**CapZ-interacting protein (Rcsd1), Mus musculus [Q3UZA1]**

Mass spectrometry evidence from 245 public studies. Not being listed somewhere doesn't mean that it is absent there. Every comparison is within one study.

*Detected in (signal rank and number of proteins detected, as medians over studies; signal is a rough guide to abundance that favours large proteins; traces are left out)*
- diaphragm — no. 680 of 6100 (1 study)
- B cells — no. 800 of 6800 (2 studies, 760 to 840)
- cardiac outflow tract — no. 800 of 6200 (1 study)
- blood progenitor cells — no. 970 of 8300 (1 study)
- γδT17 cells — no. 860 of 6100 (1 study)
- bone marrow inflammatory monocytes — no. 930 of 6700 (1 study)
- blood basophils — no. 750 of 3700 (1 study)
- lineage-negative bone marrow cells — no. 790 of 4000 (1 study)
- peritoneal exudate cells — no. 890 of 4700 (1 study)
- cytotoxic T cells — no. 1100 of 6600 (5 studies, 800 to 1400)
- bone marrow monocytes — no. 880 of 4100 (1 study)
- marginal zone B cells — no. 960 of 4900 (1 study)
- splenic marginal zone B cells — no. 970 of 4900 (1 study)
- AML cells — no. 1100 of 5600 (1 study)
- kidney abscess (Mus musculus with Staphylococcus aureus) — no. 660 of 2100 (1 study)
- kidney glomerulus — no. 1500 of 8800 (1 study)
- spleen B cells — no. 1200 of 5900 (2 studies, 980 to 1500)
- bone marrow pro/pre-B cells — no. 1100 of 4200 (1 study)
- CD4+ T cells — no. 1400 of 6100 (9 studies, middle half 1300 to 1600)
- BMA3.1A7 cells — no. 1300 of 5500 (1 study)
- Hoxb8-derived neutrophils — no. 1100 of 3900 (1 study)
- leukemia stem cells — no. 1400 of 6100 (2 studies, 730 to 2100)
- spleen — no. 1500 of 6300 (12 studies, middle half 1200 to 2200)
- activated B cells — no. 1600 of 7800 (2 studies, 1400 to 1900)
- glomeruli — no. 1900 of 9700 (1 study)
- femur — no. 1500 of 6200 (1 study)
- right ventricle — no. 1400 of 4900 (3 studies, 1300 to 1900)
- activated splenocytes — no. 1400 of 5000 (1 study)
- lung neutrophils — no. 1200 of 4000 (2 studies, 1000 to 1500)
- synovial fluid — no. 900 of 2000 (1 study)
- natural killer cells — no. 1400 of 4600 (2 studies, 990 to 1800)
- spleen T cells — no. 1200 of 3300 (1 study)
- muscle — no. 1200 of 3500 (2 studies)
- tibialis anterior muscle — no. 1000 of 2500 (2 studies, 950 to 1100)
- CD8+ T cells — no. 1700 of 6700 (12 studies, middle half 1400 to 2300)
- T cells — no. 1500 of 5100 (4 studies, 950 to 2400)
- Th2 cells — no. 1800 of 7200 (2 studies, 1700 to 1900)
- pelvis — no. 1600 of 6100 (1 study)
- bone marrow neutrophils — no. 1300 of 4000 (3 studies, 400 to 1800)
- skeletal muscle — no. 1300 of 3700 (11 studies, middle half 1200 to 1500)
- thymus — no. 1900 of 7800 (3 studies, 910 to 2300)
- forearm bone — no. 1800 of 6400 (1 study)
- bone marrow — no. 1500 of 4400 (4 studies, 660 to 2400)
- glomerular endothelial cells — no. 1400 of 4000 (1 study)
- right atrium — no. 1700 of 5500 (2 studies, 1500 to 1800)
- peritoneal macrophages — no. 1900 of 6800 (1 study)
- abscess interface (Mus musculus with Staphylococcus aureus) — no. 1100 of 2200 (1 study)
- heart left ventricle — no. 1400 of 3500 (4 studies, 990 to 2000)
- monocytic MDSCs — no. 1000 of 1900 (1 study)
- left ventricle — no. 1600 of 4900 (4 studies, 1300 to 1900)
- cultured microglia — no. 2000 of 7000 (1 study)
- gastrocnemius muscle — no. 1400 of 3800 (4 studies, 1000 to 1700)
- spinal cord macrophages — no. 2200 of 8400 (1 study)
- glomerulus — no. 1700 of 5100 (4 studies, 830 to 2500)
- left atrium — no. 1800 of 5300 (2 studies, 1500 to 2000)
- pre-B cells — no. 1400 of 3000 (2 studies, 1100 to 1600)
- heart — no. 1600 of 3900 (27 studies, middle half 1200 to 1800)
- splenic CD4+ T cells — no. 1000 of 1700 (1 study)
- rectus femoris muscle — no. 1300 of 2700 (1 study)
- naive CD8+ T cells — no. 1800 of 4700 (2 studies, 710 to 2800)
- blood myeloid cells — no. 2100 of 6000 (1 study)
- soleus muscle — no. 1800 of 4500 (6 studies, 630 to 2800)
- activated CD4+ T cells — no. 1800 of 4600 (2 studies, 1400 to 2200)
- naive CD4+ T cells — no. 1600 of 3500 (2 studies, 1500 to 1600)
- induced regulatory T cells — no. 1600 of 3800 (1 study)
- lung — no. 2100 of 5800 (17 studies, middle half 1600 to 2400)
- immortalized bone marrow-derived macrophages — no. 1900 of 4800 (2 studies, 1800 to 1900)
- Hoxb8-FL cells — no. 1400 of 2600 (1 study)
- microglia — no. 2200 of 6300 (7 studies, 950 to 2400)
- J774A.1 cells — no. 2100 of 5900 (1 study)
- activated T cells — no. 1300 of 2300 (1 study)
- bone marrow-derived dendritic cells — no. 1600 of 3200 (1 study)
- cerebrospinal fluid — no. 1500 of 2800 (1 study)
- splenic red pulp macrophages — no. 2200 of 6400 (1 study)
- flexor digitorum brevis muscle — no. 1100 of 1700 (1 study)
- Ba/F3 cells — no. 2000 of 4900 (3 studies, 1800 to 2100)
- forebrain — no. 2500 of 7600 (1 study)
- mesangial cells — no. 1700 of 3500 (1 study)
- quadriceps muscle — no. 1700 of 3100 (3 studies, 1200 to 1700)
- Hoxb8 progenitor cells — no. 2100 of 4800 (1 study)
- liver endothelial cells — no. 1900 of 4100 (1 study)
- liver sinusoidal endothelial cells — no. 2400 of 6500 (1 study)
- kidney — no. 2500 of 6800 (5 studies, 2200 to 4100)
- triceps brachii muscle — no. 1400 of 2000 (1 study)
- bone marrow-derived macrophages — no. 2400 of 6200 (8 studies, middle half 2000 to 3200)
- ovary — no. 2800 of 7900 (1 study)
- cortical GFP-negative cells — no. 2100 of 3900 (2 studies, 1500 to 2600)
- brain endothelial cells — no. 2200 of 4300 (3 studies, 1800 to 3000)
- calvaria — no. 2300 of 4600 (1 study)
- large intestine — no. 3000 of 7300 (1 study)
- cortex — no. 2900 of 6700 (1 study)
- peritoneal mast cells — no. 2400 of 4700 (1 study)
- Hoxb8-derived macrophages — no. 2600 of 5100 (2 studies, 2500 to 2600)
- gonadal white adipocytes — no. 3100 of 7600 (1 study)
- hematopoietic progenitor cells — no. 3000 of 6600 (1 study)
- RAW264.7 cells — no. 2600 of 5100 (2 studies, 2500 to 2800)
- gonadal adipose tissue — no. 3100 of 6400 (1 study)
- preosteoclasts — no. 2900 of 5600 (1 study)
- subcutaneous white adipose tissue — no. 3100 of 6100 (3 studies, 2400 to 3400)
- small intestine — no. 2800 of 5200 (1 study)
- lymph node T cells — no. 3400 of 7000 (1 study)
- aorta — no. 2800 of 4800 (1 study)
- intestine — no. 3700 of 7800 (2 studies, 2700 to 4800)
- Th17 cells — no. 2900 of 4600 (2 studies, 2100 to 3700)
- thalamus — no. 4000 of 8800 (1 study)
- embryo head — no. 3700 of 7400 (1 study)
- stomach — no. 3900 of 7700 (3 studies, 2600 to 4100)
- BV-2 cells — no. 3900 of 7100 (2 studies, 3700 to 4000)
- sciatic nerve — no. 4000 of 7200 (3 studies, 3900 to 4800)
- lung tumor — no. 3600 of 5500 (1 study)
- liver — no. 4200 of 6800 (17 studies, middle half 2800 to 4700)
- kidney tubules — no. 4100 of 6600 (1 study)
- visceral adipose tissue — no. 4100 of 6400 (2 studies, 2400 to 5800)
- MutuDC cells — no. 4200 of 6400 (1 study)
- adipose tissue — no. 4300 of 6500 (1 study)
- subcutaneous adipose tissue — no. 4200 of 6200 (2 studies, 2500 to 6000)
- dorsal root ganglion — no. 5000 of 8800 (2 studies, 4700 to 5400)
- brown adipose tissue — no. 4300 of 6100 (3 studies, 4000 to 5100)
- anterior presomitic mesoderm — no. 4900 of 7800 (1 study)
- mammary xenograft tumor (Homo sapiens with Mus musculus) — no. 5000 of 8300 (1 study)
- somites — no. 5000 of 7800 (1 study)
- ML-1 cells — no. 4800 of 7100 (1 study)
- brain — no. 5200 of 8000 (4 studies, 2800 to 6100)
- colon — no. 5600 of 8800 (3 studies, 1300 to 6800)
- striatum — no. 5700 of 8800 (1 study)
- posterior presomitic mesoderm — no. 5400 of 7800 (1 study)
- IMG microglial cells — no. 5600 of 8100 (1 study)

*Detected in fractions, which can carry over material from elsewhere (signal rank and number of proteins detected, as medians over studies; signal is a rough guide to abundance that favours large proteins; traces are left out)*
- bone marrow neutrophils, neutrophil extracellular traps — no. 360 of 4600 (1 study)
- bone marrow neutrophils, neutrophil extracellular traps (Mus musculus with SFTS virus) — no. 460 of 4200 (1 study)
- bone marrow, cytoplasm — no. 680 of 7300 (1 study)
- skeletal muscle, soluble fraction — no. 780 of 3100 (1 study)
- gastrocnemius muscle, soluble fraction — no. 1200 of 4300 (1 study)
- heart left ventricle, soluble fraction — no. 1400 of 5500 (1 study)
- lung, nuclear extract — no. 2000 of 7400 (1 study)

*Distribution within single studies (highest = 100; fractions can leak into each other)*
- glomerular endothelial cells 100, mesangial cells 70, podocytes 31
- spleen 100, skeletal muscle 36, kidney 24, cerebellum 22, down to telencephalon 16
- spleen 100, thymus 82, lung 12
- cultured microglia 100, microglia 81, BV-2 cells 22
- skeletal muscle 100, heart 75, bone marrow 43, spleen 31, down to gonadal adipose tissue 15

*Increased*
- primary B cells from mouse lymph nodes, activated in culture; rapamycin vs no rapamycin, both with anti-IgM + anti-CD40 + IL-4: 1.6× (n=3)
- bone marrow-derived macrophages differentiated in vitro with M-CSF from C57BL/6J mice; LPS (10 ng/ml, 24 h) vs untreated: 1.7× (n=4)
- bone marrow-derived macrophages differentiated in vitro with M-CSF from C57BL/6J mice; LPS plus dexamethasone vs LPS alone (24 h): 1.6× (n=4)
- distal colon of mice; treated vs untreated: 1.5× (n=8)
- neutrophils differentiated from mouse Hoxb8 cells for 4 days vs mouse Hoxb8 cell-derived progenitors, before differentiation; day 4 neutrophils vs day 0 progenitors, control cells: 2.6× (n=3)
- immortalized adult-derived mouse microglial (IMG) cells; LPS (24 h) vs untreated, in wild type cells: 1.5× (n=3)
- liver of mice; CDAHFD vs regular chow: 1.6× (n=6)
- liver of male C57BL/6 mice; CCl4 vs olive oil control: 1.6× (n=3)
- livers of adult female mice after 24 h fasting; hepatocyte Tsc1 knockout with RagA GTP vs wild type: 1.4× (n=4)
- lung tissue of adult male ICR mice; LPS-induced acute lung injury vs saline control: 1.5× (n=3)
- pancreas of mice; cerulein-induced acute pancreatitis vs sham: 2.4× (n=6)
- proximal colon of mice; treated vs untreated: 1.6× (n=8)
- back skin of adult mice; imiquimod with vehicle gel vs vehicle gel only: 2× (n=6)
- spleen of C57BL/6J mice; 4 weeks vs 1 week of age: 2.1× (n=10)

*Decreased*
- aorta arch of adult male Ldlr-/- mice; high-fat diet vs normal chow diet: 1.7× (n=5)
- primary B cells from mouse lymph nodes, activated in culture; LPS + IL-4 stimulation vs naive: 2.6× (n=3)
- primary B cells from mouse lymph nodes; activated vs naive: 2.3× (n=3)
- CD19+ B cells sorted from lymph nodes of adult C57BL/6 mice; LPS and IL-4 (24 h) vs naive: 1.9× (n=3)
- splenic CD23+ B cells from mice, purified and stimulated in vitro; TLR9 ligand added vs none, in wild-type B cells stimulated with anti-IgM and anti-CD40: 1.5× (n=4)
- splenic CD23+ B cells from mice, purified and stimulated in vitro; TLR9 ligand added vs none, in Rock1 knockout B cells stimulated with anti-IgM and anti-CD40: 1.5× (n=4)
- B cells purified from lymph nodes of adult C57BL/6 mice; anti-CD40 + IL-4 (40 h) vs naive: 2.2× (n=3)
- B cells purified from lymph nodes of adult C57BL/6 mice; anti-IgM (40 h) vs naive: 1.7× (n=3)
- B cells purified from lymph nodes of adult C57BL/6 mice; anti-IgM + anti-CD40 (40 h) vs naive: 2.1× (n=3)
- B cells purified from lymph nodes of adult C57BL/6 mice; anti-IgM + anti-CD40 + IL-4 (40 h) vs naive: 3.6× (n=3)
- B cells purified from lymph nodes of adult C57BL/6 mice; anti-IgM + IL-4 (40 h) vs naive: 3.2× (n=3)
- primary CD4+ T cells from mice transduced with an empty vector; CD3/CD28 activation for 24 h vs non-stimulated, empty vector: 2.1× (n=4)
- primary CD4+ T cells from mice transduced with an empty vector; CD3/CD28 activation for 48 h vs non-stimulated, empty vector: 2× (n=4)
- CD8+ T cells from wild-type mice; CD3/CD28 stimulation for 48 h vs not stimulated, Foxk1 knockout: 2.5× (n=4)
- heart tissue of mice; heterozygous Chchd10 mutant knock-in vs wild type: 1.5× (n=4)
- heart of young mice; cardiac-specific Cox10 knockout vs wild type: 1.3× (n=5)
- immortalized bone-marrow-derived macrophages from mice; Pam3CSK4 (100 ng/mL, 6 h) vs untreated: 3× (n=3)
- immortalized bone-marrow-derived macrophages from mice; extracellular Kdo2-lipid A (1 ng/mL, 24 h) vs untreated: 2.1× (n=3)
- immortalized bone-marrow-derived macrophages from mice; transfected Kdo2-lipid A (1 ng/mL, 24 h) vs untreated: 2.4× (n=3)
- immortalized bone-marrow-derived macrophages from mice; Pam3CSK4 priming then transfected Kdo2-lipid A vs untreated: 2.2× (n=3)
- immortalized bone-marrow-derived macrophages from mice; Pam3CSK4 priming then transfected lipid IVa vs untreated: 2× (n=3)
- kidney of C57BL/6J mice; 4 weeks vs 1 week of age: 1.8× (n=10)
- Lin-negative leukemia stem cells sorted from spleens of leukemic mice; Slc6a6 (TauT) knockout vs wild type: 2.2× (n=5)
- liver of male C57BL/6 mice; NPLC0393 vs no NPLC0393, both with CCl4: 1.3× (n=3)
- CD11b-positive microglia isolated from cerebrum of mice; APP NL-G-F knock-in vs wild type, 12 months old: 1.7× (n=3)
- naive CD4+ T cells purified from spleens of mice; 24 h activation with anti-CD3/CD28 vs resting, young mice: 2.1× (n=3)
- primary hepatocytes isolated from liver of adult male C57BL/6NTac mice and 2D-cultured vs liver of adult male C57BL/6NTac mice; 24 h 2D culture of primary hepatocytes vs whole liver: quantified only in Liver (n=8)
- tibialis anterior skeletal muscle of adult mice; p300/CBP double knockout (day 5) vs wild type: 1.5× (n=3)
- murine T cells; hypoxia vs normoxia, wild type: 1.7× (n=4)

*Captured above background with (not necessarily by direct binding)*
- streptavidin BioID pull-downs from doxycycline-induced BirA* fusion-expressing mouse RAW 264.7 macrophages; STAT1-BirA* vs BirA*-NLS control, untreated: 3.1× (n=3)

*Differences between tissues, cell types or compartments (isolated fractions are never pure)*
- Mus musculus; GFP-positive interneurons vs GFP-negative cells, both from sham mice: quantified only in Sham GFP- (n=6)
- Mus musculus; heart vs skeletal muscle: 2.2× lower (n=4)
- Mus musculus nuclear extract; kidney vs liver, ZT4: quantified only in Kidney ZT4 (n=3)
- Mus musculus; abscess vs cortex, 4 days post infection: quantified only in Abscess 4 dpi (n=3)
- Mus musculus; liver vs brain: 1.5× higher (n=2)
- Mus musculus; sorted mast cells vs total peritoneal exudate cells: 2.3× lower (n=6)
- Mus musculus; pDC vs cDC2: 1.6× higher (n=4)
- Mus musculus; podocytes vs endothelial cells: 3.2× lower (n=5)
- Mus musculus T-cell blasts; TIS vs parental cell lysate: 5.6× higher (n=3)

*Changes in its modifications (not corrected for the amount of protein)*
- S105 phosphorylation (Q3UZA1): mouse Ba/F3 pro-B cells expressing JAK2; JAK2 V617F vs wild-type JAK2, both untreated: 2.3× higher (n=4)
- S105 phosphorylation (Q3UZA1): mouse Ba/F3 pro-B cells expressing JAK2; EPO vs untreated, wild-type JAK2: 2× higher (n=4)
- S105 phosphorylation (Q3UZA1): mouse Ba/F3 pro-B cells expressing JAK2; ruxolitinib and EPO vs EPO alone, wild-type JAK2: 1.8× lower (n=4)
- S105 phosphorylation (Q3UZA1): mouse Ba/F3 cells expressing FLT3-ITD with the insertion in the juxtamembrane domain; quizartinib (24 h) vs untreated: 4.7× lower (n=4)
- S105 phosphorylation (Q3UZA1): muscle bundles of mice; compound 258 (30 min) vs vehicle (30 min): 2.4× lower (n=5)
- S105 and/or S108 phosphorylation (Q3UZA1): quiescent primary lung fibroblasts from mice, grown to confluence in culture; 450 mOsm/l medium vs 350 mOsm/l control, both at 37 °C: 1.8× lower (n=2)
- S108 phosphorylation (Q3UZA1): mouse Ba/F3 pro-B cells expressing JAK2; JAK2 V617F vs wild-type JAK2, both untreated: 2.4× higher (n=4)
- S108 phosphorylation (Q3UZA1): mouse Ba/F3 pro-B cells expressing JAK2; EPO vs untreated, wild-type JAK2: 2.1× higher (n=4)
- S116 phosphorylation (Q3UZA1): mouse Ba/F3 pro-B cells expressing JAK2 V617F; Ybx1 shRNA knockdown vs non-targeting shRNA: 2.5× higher (n=4)
- S116 phosphorylation (Q3UZA1): mouse Ba/F3 cells expressing FLT3-ITD with the insertion in the juxtamembrane domain; quizartinib (24 h) vs untreated: 2.9× lower (n=4)
- S123 phosphorylation (Q3UZA1): mouse Ba/F3 pro-B cells expressing JAK2; ruxolitinib and EPO vs EPO alone, wild-type JAK2: 3× higher (n=4)
- S126 phosphorylation (Q3UZA1): mouse Ba/F3 pro-B cells expressing JAK2 V617F; Ybx1 shRNA knockdown vs non-targeting shRNA: 3× lower (n=4)
- S177 phosphorylation (Q3UZA1): mouse Ba/F3 pro-B cells expressing JAK2; EPO vs untreated, wild-type JAK2: 2.3× higher (n=4)
- S177 phosphorylation (Q3UZA1): mouse Ba/F3 pro-B cells expressing JAK2; ruxolitinib and EPO vs EPO alone, wild-type JAK2: 2.1× lower (n=4)
- S177 phosphorylation (Q3UZA1): mouse Ba/F3 cells expressing FLT3-ITD with the insertion in the tyrosine kinase domain; quizartinib (24 h) vs untreated: 3.3× lower (n=4)
- S179 phosphorylation (Q3UZA1): mouse Ba/F3 pro-B cells expressing JAK2; ruxolitinib and EPO vs EPO alone, wild-type JAK2: 1.9× lower (n=4)
- S216 phosphorylation (Q3UZA1): quiescent primary lung fibroblasts from mice, grown to confluence in culture; 32 °C vs 37 °C, both in 350 mOsm/l medium: 1.5× higher (n=2)
- S246 phosphorylation (Q3UZA1): mouse Ba/F3 pro-B cells expressing JAK2; EPO vs untreated, wild-type JAK2: 4× lower (n=4)
- S246 phosphorylation (Q3UZA1): mouse Ba/F3 cells expressing FLT3-ITD with the insertion in the juxtamembrane domain; quizartinib (24 h) vs untreated: 8.5× lower (n=4)
- S297 phosphorylation (Q3UZA1): mouse Ba/F3 pro-B cells expressing JAK2; JAK2 V617F vs wild-type JAK2, both untreated: 1.7× higher (n=4)
- S297 phosphorylation (Q3UZA1): mouse Ba/F3 pro-B cells expressing JAK2 V617F; Ybx1 shRNA knockdown vs non-targeting shRNA: 1.5× lower (n=4)
- S333 phosphorylation (Q3UZA1): mouse Ba/F3 pro-B cells expressing JAK2; JAK2 V617F vs wild-type JAK2, both untreated: 1.8× higher (n=4)
- S380 phosphorylation (Q3UZA1): mouse Ba/F3 pro-B cells expressing JAK2 V617F; Ybx1 shRNA knockdown vs non-targeting shRNA: 1.7× lower (n=4)
- S380 phosphorylation (Q3UZA1): mouse Ba/F3 cells expressing FLT3-ITD with the insertion in the juxtamembrane domain; quizartinib (24 h) vs untreated: 2× lower (n=4)
- S68 phosphorylation (Q3UZA1): mouse Ba/F3 pro-B cells expressing JAK2; JAK2 V617F vs wild-type JAK2, both untreated: 2.2× lower (n=4)
- S68 phosphorylation (Q3UZA1): mouse Ba/F3 cells expressing FLT3-ITD with the insertion in the juxtamembrane domain; quizartinib (1.5 h) vs untreated: 2.8× lower (n=4)
- S68 phosphorylation (Q3UZA1): mouse Ba/F3 cells expressing FLT3-ITD with the insertion in the juxtamembrane domain; quizartinib (24 h) vs untreated: 1.8× lower (n=4)
- S68 phosphorylation (Q3UZA1): quiescent primary lung fibroblasts from mice, grown to confluence in culture; 450 mOsm/l medium vs 350 mOsm/l control, both at 37 °C: 1.7× lower (n=2)
- T243 phosphorylation (Q3UZA1): mouse Ba/F3 pro-B cells expressing JAK2; JAK2 V617F vs wild-type JAK2, both untreated: 9.9× higher (n=4)
- T243 phosphorylation (Q3UZA1): mouse Ba/F3 pro-B cells expressing JAK2; EPO vs untreated, wild-type JAK2: 8× higher (n=4)
- T243 phosphorylation (Q3UZA1): mouse Ba/F3 pro-B cells expressing JAK2; ruxolitinib and EPO vs EPO alone, wild-type JAK2: 3.5× lower (n=4)
- T243 phosphorylation (Q3UZA1): mouse Ba/F3 cells expressing FLT3-ITD with the insertion in the juxtamembrane domain; quizartinib (24 h) vs untreated: 7.8× lower (n=4)
- T243 phosphorylation (Q3UZA1): muscle bundles of mice; compound 258 (2 h) vs vehicle (2 h): 3.7× higher (n=5)
- T243 phosphorylation (Q3UZA1): muscle bundles of mice; compound 258 (30 min) vs vehicle (30 min): 5.8× higher (n=5)
- T256 phosphorylation (Q3UZA1): mouse Ba/F3 pro-B cells expressing JAK2 V617F; Ybx1 shRNA knockdown vs non-targeting shRNA: 2.2× higher (n=4)
- T256 phosphorylation (Q3UZA1): mouse Ba/F3 cells expressing FLT3-ITD with the insertion in the juxtamembrane domain; quizartinib (24 h) vs untreated: 5× lower (n=4)